GDAP1 Ganglioside-induced differentiation-associated protein 1, Homo sapiens (entries 1 to 266 of 532)

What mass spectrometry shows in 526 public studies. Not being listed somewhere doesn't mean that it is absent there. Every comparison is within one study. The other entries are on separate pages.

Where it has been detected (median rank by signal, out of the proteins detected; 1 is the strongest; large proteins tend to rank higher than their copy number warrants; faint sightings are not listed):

  2-cell embryo | no. 76 of 6100 (1 study)
  germinal vesicle oocytes | no. 85 of 6000 (1 study)
  blastocyst | no. 100 of 5800 (1 study)
  temporal cortex | no. 310 of 4800 (2 studies, 260 to 360)
  dentate gyrus | no. 370 of 4900 (1 study)
  oocytes | no. 230 of 1900 (1 study)
  prefrontal cortex | no. 390 of 5000 (2 studies, 350 to 430)
  neurons | no. 440 of 5800 (1 study)
  temporal lobe | no. 390 of 3800 (1 study)
  hippocampal graft (Homo sapiens with Mus musculus) | no. 600 of 7600 (1 study)
  brainstem | no. 460 of 4000 (1 study)
  iPSC-derived neurons | no. 620 of 6900 (5 studies, 580 to 2400)
  entorhinal cortex | no. 520 of 4800 (1 study)
  cerebellum | no. 460 of 3700 (5 studies, 440 to 570)
  premotor cortex | no. 470 of 3700 (1 study)
  NBL-S cells | no. 480 of 3900 (1 study)
  parietal cortex | no. 500 of 3700 (1 study)
  cerebral cortex | no. 620 of 5500 (5 studies, 250 to 1400)
  double-positive cells | no. 650 of 5800 (1 study)
  hippocampus | no. 550 of 4100 (4 studies, 48 to 770)
  CA1 region of hippocampus | no. 630 of 5300 (1 study)
  occipital cortex | no. 590 of 3800 (1 study)
  frontal cortex | no. 580 of 3500 (6 studies, 530 to 1200)
  brain | no. 680 of 4700 (5 studies, 250 to 980)
  telencephalic organoids | no. 770 of 5900 (1 study)
  perirhinal cortex | no. 720 of 4900 (1 study)
  olfactory bulb | no. 570 of 3000 (2 studies, 440 to 690)
  TT cells | no. 930 of 8100 (1 study)
  substantia nigra | no. 590 of 3200 (4 studies, 300 to 1100)
  induced neurons | no. 840 of 5900 (5 studies, 490 to 3300)
  paraganglioma | no. 680 of 3500 (1 study)
  amygdala | no. 500 of 1700 (1 study)
  VCaP cells | no. 1000 of 6300 (2 studies, 660 to 1400)
  451Lu cells | no. 850 of 4000 (1 study)
  middle temporal gyrus | no. 790 of 3200 (1 study)
  iPSC-derived neural cells | no. 1300 of 8300 (1 study)
  cortical organoids | no. 1000 of 4900 (4 studies, 860 to 1900)
  sensorimotor cortex | no. 840 of 3200 (1 study)
  retina | no. 950 of 4100 (2 studies, 480 to 1400)
  iPSC-derived cortical neurons | no. 1100 of 5500 (2 studies, 540 to 1700)
  craniopharyngioma | no. 910 of 3600 (1 study)
  iPSC-derived midbrain dopaminergic neurons | no. 1300 of 6800 (2 studies, 900 to 1600)
  SK-N-BE(2) cells (Homo sapiens with Human alphaherpesvirus 3) | no. 1200 of 5600 (1 study)
  pancreatic neuroendocrine neoplasm | no. 1300 of 7000 (1 study)
  pheochromocytoma cells | no. 940 of 3600 (1 study)
  pluripotent stem cell-derived neurons | no. 1000 of 4100 (1 study)
  differentiated neurons | no. 930 of 3200 (1 study)
  differentiated neural progenitor cells | no. 1300 of 5900 (1 study)
  SK-N-BE(2) cells | no. 1300 of 6600 (2 studies, 990 to 1700)
  iPSC-derived neuronal cells | no. 1400 of 7600 (1 study)
  meninges | no. 860 of 2400 (1 study)
  medulloblastoma | no. 1600 of 7700 (2 studies, 1400 to 1700)
  motor cortex | no. 980 of 3000 (1 study)
  SK-N-BE(2)-C cells | no. 1300 of 4700 (1 study)
  NCI-H660 cells | no. 1800 of 9500 (1 study)
  iPSC-derived dopaminergic neurons | no. 1700 of 8800 (1 study)
  IMR-32 cells | no. 1000 of 3200 (1 study)
  medulloblastoma tumor | no. 1700 of 8300 (1 study)
  SH-SY5Y cells | no. 1600 of 7300 (14 studies, middle half 920 to 2200)
  WaGa cells (Homo sapiens with Merkel cell polyomavirus) | no. 1300 of 4200 (1 study)
  NB1 cells | no. 1800 of 8300 (2 studies, 1600 to 2000)
  LNCaP AI cells | no. 1600 of 6700 (1 study)
  neural stem cells | no. 1800 of 8400 (2 studies, 1300 to 2300)
  glioblastoma tumor | no. 1100 of 3100 (1 study)
  cortical neurons | no. 960 of 2200 (1 study)
  midbrain organoids | no. 1400 of 4400 (2 studies, 970 to 1800)
  dorsolateral prefrontal cortex | no. 1100 of 2800 (1 study)
  neuroblastoma cells | no. 1100 of 2700 (2 studies, 1000 to 1200)
  KYSE-270 cells | no. 1900 of 8300 (1 study)
  high-grade glioma | no. 1300 of 3500 (2 studies, 1100 to 1400)
  A673 cells | no. 1700 of 6300 (1 study)
  cerebellar cortex | no. 840 of 1500 (1 study)
  cerebral organoids | no. 1700 of 6100 (6 studies, 1200 to 2300)
  Purkinje cells | no. 1300 of 3400 (1 study)
  white matter | no. 1100 of 2600 (5 studies, 640 to 1400)
  PEO1 cells | no. 1800 of 6300 (1 study)
  OMM2.3 cells | no. 1300 of 3300 (1 study)
  differentiated SH-SY5Y cells | no. 830 of 1300 (1 study)
  KCNR cells | no. 2100 of 8700 (1 study)
  Merkel cell carcinoma xenograft tumor (Homo sapiens with Mus musculus) | no. 2400 of 11000 (1 study)
  proximal tubular epithelial cells | no. 1800 of 6400 (1 study)
  Flp-In T-REx 293 cells | no. 2100 of 8300 (1 study)
  SU.86.86 cells | no. 2200 of 7900 (1 study)
  adrenal medulla | no. 1200 of 2400 (1 study)
  OV231 cells | no. 2100 of 7200 (1 study)
  Hs 578T cells | no. 1900 of 5800 (1 study)
  CD4+ T cells | no. 2200 of 7700 (1 study)
  medulla oblongata | no. 1400 of 2900 (1 study)
  NCI-H2030 cells | no. 1900 of 5600 (2 studies)
  BE(2)-C cells | no. 1900 of 5400 (2 studies, 1800 to 1900)
  A549 cells (Homo sapiens with Human adenovirus C serotype 5) | no. 1900 of 5600 (1 study)
  MNT-1 cells | no. 1900 of 5800 (2 studies, 1800 to 2100)
  neural progenitor cells | no. 2200 of 7300 (3 studies, 1300 to 2200)
  CHLA-266 cells | no. 1400 of 2700 (1 study)
  cancer cell lines | no. 2200 of 6900 (2 studies, 1400 to 2900)
  N/TERT-1 keratinocytes | no. 2200 of 6900 (1 study)
  iPSC-derived retinal pigment epithelium | no. 2300 of 7600 (1 study)
  A549 cells (Homo sapiens with Influenza A virus) | no. 2300 of 7100 (4 studies, 2100 to 3600)
  neural stem cell spheroids | no. 1400 of 2600 (1 study)
  SCaBER cells | no. 2000 of 5400 (1 study)
  teratoma | no. 1600 of 3400 (1 study)
  retinal pigment epithelium | no. 2300 of 7100 (1 study)
  KM12 cells | no. 1800 of 4300 (1 study)
  sperm | no. 1900 of 4500 (4 studies, 1500 to 3000)
  OMM2.5 cells | no. 1700 of 3400 (1 study)
  GSC456 glioblastoma stem cells | no. 2400 of 7000 (1 study)
  iPSC-derived astrocytes (Homo sapiens with JC polyomavirus) | no. 2500 of 7600 (1 study)
  BT-20 cells | no. 2600 of 8100 (1 study)
  PC-3 cells | no. 2400 of 6900 (7 studies, 2000 to 3700)
  testis | no. 2200 of 5700 (1 study)
  MKL-1 cells (Homo sapiens with Merkel cell polyomavirus) | no. 1800 of 3900 (1 study)
  WM239A cells | no. 2500 of 7200 (1 study)
  skin-derived mast cells | no. 1900 of 4100 (1 study)
  glioblastoma stem cells | no. 1700 of 3400 (1 study)
  DAOY cells | no. 2300 of 5900 (2 studies, 1700 to 2900)
  brain organoids (Homo sapiens with Oropouche virus) | no. 2200 of 5200 (1 study)
  prostate cancer cells | no. 2800 of 8400 (2 studies, 2600 to 2900)
  22Rv1 cells | no. 2200 of 5200 (3 studies, 2000 to 3400)
  1321N1 cells | no. 3200 of 11000 (1 study)
  COR-L24 cells | no. 2800 of 8500 (1 study)
  SK-N-SH cells | no. 1800 of 3300 (1 study)
  KG-1 cells | no. 2400 of 6000 (1 study)
  patient-derived tumoroids | no. 2500 of 6600 (1 study)
  pancreatic islets | no. 2400 of 5800 (2 studies, 2000 to 2800)
  iPSC-derived cardioids | no. 2100 of 4600 (1 study)
  induced pluripotent stem cells | no. 2800 of 7800 (13 studies, middle half 2500 to 3700)
  Mast97 cells | no. 2900 of 8700 (1 study)
  OVCAR-3 cells | no. 2900 of 8700 (2 studies, 1800 to 4100)
  DLD-1 cells | no. 2800 of 7800 (4 studies, 1600 to 5000)
  PeTa cells | no. 1900 of 3700 (1 study)
  1BR3-hTERT cells | no. 2700 of 7400 (1 study)
  UPMD2 cells | no. 1800 of 3200 (1 study)
  KM12SM cells | no. 2600 of 6700 (1 study)
  SK-N-SH cells (Homo sapiens with Japanese encephalitis virus) | no. 1800 of 3200 (1 study)
  renal proximal tubular epithelial cells (Homo sapiens with BK polyomavirus) | no. 2600 of 6400 (1 study)
  SW620 cells | no. 2700 of 6800 (3 studies, 2200 to 4100)
  stem cell-derived islets | no. 2300 of 4700 (1 study)
  EA.hy926 cells | no. 3000 of 7900 (2 studies, 2500 to 3400)
  A549 cells | no. 2800 of 7100 (18 studies, middle half 2600 to 3500)
  frontal lobe | no. 1800 of 3000 (1 study)
  A375R cells | no. 2500 of 5600 (1 study)
  renal proximal tubular epithelial cells | no. 2700 of 6400 (1 study)
  H1299 cells | no. 2900 of 7500 (2 studies, 2500 to 3300)
  JHOC-5 cells | no. 2800 of 6900 (2 studies, 2700 to 2800)
  breast tumor | no. 1900 of 3200 (3 studies, 1100 to 3200)
  iPSC-derived cardiomyocytes | no. 3600 of 11000 (1 study)
  valve interstitial cells | no. 3000 of 7600 (1 study)
  skin tumor | no. 2700 of 6500 (1 study)
  MAST109 cells | no. 3200 of 8700 (1 study)
  astrocytes | no. 2600 of 5600 (1 study)
  HepAD38 cells | no. 2300 of 4400 (1 study)
  HSC-6 cells | no. 2000 of 3200 (1 study)
  cortical plate | no. 1800 of 2600 (1 study)
  embryonic stem cells | no. 2900 of 7200 (5 studies, 2900 to 4200)
  SK-MEL-147 cells | no. 3100 of 8000 (1 study)
  SW480 cells | no. 3000 of 7400 (2 studies, 2700 to 3300)
  endometrium | no. 2200 of 4000 (1 study)
  gastric cancer cell lines | no. 3000 of 7500 (1 study)
  HCT116 cells | no. 2800 of 6500 (20 studies, middle half 2600 to 3500)
  iPSC-derived macrophages | no. 3400 of 9100 (1 study)
  cholangiocytes | no. 3000 of 7500 (1 study)
  astrocytes (Homo sapiens with Severe acute respiratory syndrome coronavirus 2) | no. 2600 of 5600 (1 study)
  astrocytes (Homo sapiens with Human immunodeficiency virus 1 with Severe acute respiratory syndrome coronavirus 2) | no. 2600 of 5600 (1 study)
  iPSC-derived midbrain progenitor cells | no. 2900 of 6700 (1 study)
  mobilized peripheral blood CD34+ cells | no. 3200 of 8300 (1 study)
  glioblastoma cells | no. 2900 of 6800 (4 studies, 1500 to 4500)
  SCC-25 cells | no. 2000 of 3300 (1 study)
  A549 cells (Homo sapiens with Simian adenovirus Y25 with Severe acute respiratory syndrome coronavirus 2) | no. 2900 of 6400 (1 study)
  olfactory mucosa | no. 2100 of 3300 (1 study)
  nasal epithelium ALI culture (Homo sapiens with Severe acute respiratory syndrome coronavirus 2) | no. 2400 of 4300 (1 study)
  T2 cells | no. 2500 of 4700 (1 study)
  CHME3 cells | no. 2200 of 3800 (1 study)
  SK-N-SH cells (Homo sapiens with West Nile virus) | no. 2100 of 3200 (1 study)
  SW1463 cells | no. 3400 of 8600 (1 study)
  HepG2 cells | no. 3100 of 7000 (16 studies, middle half 2700 to 3500)
  HMC3 cells | no. 3300 of 8100 (2 studies, 2400 to 4200)
  RH36 cells | no. 2400 of 4300 (1 study)
  pancreatic duct-like organoids | no. 2400 of 4200 (1 study)
  RC-K8 cells | no. 3300 of 7800 (1 study)
  nasal epithelium ALI culture | no. 2400 of 4300 (1 study)
  LS180 cells | no. 3900 of 11000 (1 study)
  Ewing sarcoma xenograft tumors (Homo sapiens with Mus musculus) | no. 2800 of 5600 (1 study)
  A549-ACE2 cells | no. 2900 of 6000 (2 studies, 2000 to 3800)
  Huh7 cells | no. 3200 of 7400 (7 studies, 1900 to 5500)
  pericytes | no. 3000 of 6500 (1 study)
  HT-1080 cells | no. 3100 of 6600 (4 studies, 2700 to 3500)
  SK-N-SH cells (Homo sapiens with Severe acute respiratory syndrome coronavirus 2) | no. 2600 of 4600 (1 study)
  T47D cells | no. 2600 of 4700 (4 studies, 1800 to 3000)
  glioma stem cells | no. 3500 of 8500 (2 studies, 2600 to 4500)
  LGG275 astrocytoma cells | no. 2800 of 5300 (1 study)
  adrenal gland | no. 3200 of 6900 (2 studies, 3100 to 3300)
  microglia | no. 3300 of 7200 (1 study)
  melanoma | no. 3300 of 7300 (1 study)
  pericytes (Homo sapiens with Severe acute respiratory syndrome coronavirus 2) | no. 3100 of 6500 (1 study)
  D283 Med cells | no. 3800 of 9600 (1 study)
  KM12C cells | no. 3200 of 6800 (1 study)
  pancreatic stroma | no. 2900 of 5300 (1 study)
  HLE-B3 cells | no. 2700 of 4600 (1 study)
  temporal artery | no. 2600 of 4200 (1 study)
  iPSC-derived cardiac cells | no. 3300 of 6800 (1 study)
  bladder cancer cell lines | no. 2800 of 4900 (1 study)
  lung | no. 3300 of 6700 (2 studies, 2600 to 4000)
  pericytes (Homo sapiens with Human immunodeficiency virus 1 with Severe acute respiratory syndrome coronavirus 2) | no. 3200 of 6500 (1 study)
  PNT1A cells | no. 2900 of 5300 (1 study)
  SeAx cells | no. 2400 of 3500 (1 study)
  RS4;11 cells | no. 3100 of 5800 (1 study)
  jejunal enteroids | no. 3300 of 6700 (1 study)
  HEK293T cells | no. 3500 of 7300 (17 studies, middle half 2900 to 4700)
  RKO cells | no. 3500 of 7100 (4 studies, 2900 to 3800)
  A2780 cells | no. 3300 of 6300 (2 studies, 2500 to 4100)
  iPSC-derived astrocytes | no. 3400 of 6800 (4 studies, 1900 to 4200)
  colorectal cancer organoids | no. 3300 of 6200 (1 study)
  Jurkat cells | no. 3500 of 7000 (10 studies, middle half 2800 to 3900)
  SW480 and SW620 cells | no. 2500 of 3700 (1 study)
  liver spheroids | no. 3200 of 5900 (1 study)
  MDA-MB-468 cells | no. 4400 of 11000 (1 study)
  MV4-11 cells | no. 3800 of 8400 (2 studies, 3600 to 4100)
  A375 cells | no. 3400 of 6400 (8 studies, middle half 3100 to 4100)
  exocrine pancreas parenchyma | no. 3200 of 5900 (1 study)
  HaCaT cells | no. 3900 of 8400 (3 studies, 3700 to 5200)
  leukemic stem/progenitor cells | no. 3800 of 7800 (1 study)
  anterior lens capsule | no. 3100 of 5500 (1 study)
  intermediate monocytes | no. 2700 of 4100 (1 study)
  JJN-3 cells | no. 3900 of 8400 (1 study)
  U-87 MG cells | no. 3800 of 7900 (2 studies, 3100 to 4500)
  iPSC-derived cardiomyocyte differentiation culture | no. 2800 of 4400 (1 study)
  A549 cells (Homo sapiens with Influenza B virus) | no. 3200 of 5300 (1 study)
  A549-hACE2 cells | no. 3500 of 6700 (1 study)
  embryoid bodies | no. 3700 of 7200 (1 study)
  MEL202 R625G-DEG cells | no. 3900 of 7900 (1 study)
  OV81.2 cells | no. 3700 of 7200 (1 study)
  A549-hACE2 cells (Homo sapiens with Severe acute respiratory syndrome coronavirus 2) | no. 3600 of 6700 (1 study)
  LNCaP cells | no. 3500 of 6400 (4 studies, 1800 to 4800)
  liver | no. 3700 of 6900 (2 studies, 3400 to 3900)
  SK-MEL-28 cells | no. 4600 of 11000 (1 study)
  hepatocytes | no. 3200 of 5200 (1 study)
  Ewing sarcoma cells | no. 3800 of 7300 (1 study)
  CaOV3 cells | no. 3100 of 5000 (1 study)
  THP-1 macrophages | no. 3300 of 5500 (1 study)
  peripheral blood mononuclear cells | no. 3600 of 6500 (2 studies, 3500 to 3600)
  MCF-7 cells | no. 3900 of 7500 (12 studies, middle half 3000 to 4200)
  H441 cells | no. 3900 of 7700 (2 studies, 3500 to 4400)
  stem cell-derived cerebral organoids | no. 3300 of 5600 (1 study)
  pancreatic cancer cells | no. 3400 of 5900 (2 studies, 1900 to 5000)
  hESC-derived organoids | no. 3800 of 7200 (1 study)
  Ishikawa cells | no. 3700 of 6800 (1 study)
  OVCAR-8 cells | no. 3700 of 6600 (1 study)
  SW1990 cells | no. 3800 of 7000 (1 study)
  BT-549 cells | no. 3900 of 7200 (2 studies, 3300 to 4400)
  HEK293 cells | no. 4000 of 7800 (12 studies, middle half 2700 to 4600)
  Calu-3 cells | no. 3900 of 7400 (2 studies, 2900 to 5000)
  synovial membrane | no. 3800 of 7000 (1 study)
  Caco-2 cells (Homo sapiens with Severe acute respiratory syndrome coronavirus 2) | no. 3900 of 7400 (1 study)
  T-REx-293 cells | no. 4400 of 8900 (1 study)
  Ramos cells | no. 3800 of 6700 (2 studies, 3100 to 4500)
  143B cells | no. 3100 of 4500 (1 study)
  colon cancer cells | no. 3600 of 6100 (1 study)
  bile duct | no. 3200 of 4600 (1 study)
  kidney tubulointerstitium | no. 3900 of 6800 (1 study)
  A431 cells | no. 4200 of 7900 (1 study)
  HAP1 cells | no. 4000 of 7200 (6 studies, 3200 to 4800)
  LX-2 cells | no. 4000 of 7300 (2 studies, 3900 to 4200)
  A549-ACE2 cells (Homo sapiens with Severe acute respiratory syndrome coronavirus 2) | no. 3600 of 5700 (3 studies, 2000 to 3800)
  Caco-2 cells | no. 4100 of 7400 (1 study)
  skin organoid epidermis | no. 4000 of 7100 (1 study)
  Calu-3 cells (Homo sapiens with Severe acute respiratory syndrome coronavirus 2) | no. 4100 of 7400 (3 studies, 3300 to 5200)